== Angiotensin 1-10 (AGT), Oryctolagus cuniculus ==

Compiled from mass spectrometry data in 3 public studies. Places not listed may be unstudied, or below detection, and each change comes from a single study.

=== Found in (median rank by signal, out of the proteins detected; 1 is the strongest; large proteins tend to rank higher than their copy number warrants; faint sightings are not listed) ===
liver; #340 of 1100 (1 study)
heart left ventricle; #740 of 4300 (1 study)
liver (Oryctolagus cuniculus with Rabbit haemorrhagic disease virus); #510 of 1200 (1 study)

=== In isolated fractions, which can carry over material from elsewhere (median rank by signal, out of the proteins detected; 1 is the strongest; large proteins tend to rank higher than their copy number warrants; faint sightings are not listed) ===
blood serum, depleted of abundant proteins (Oryctolagus cuniculus with Schistosoma japonicum); #53 of 280 (1 study)
blood serum, depleted of abundant proteins; #59 of 310 (1 study)